LOC100820516, EF-hand domain-containing protein, Glycine max

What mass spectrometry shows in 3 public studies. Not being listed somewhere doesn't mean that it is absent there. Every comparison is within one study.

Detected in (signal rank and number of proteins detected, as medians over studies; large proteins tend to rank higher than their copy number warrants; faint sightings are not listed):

tofu | no. 450 of 1300 (1 study)
alternative protein food | no. 930 of 4300 (1 study)
leaf | no. 4400 of 7200 (1 study)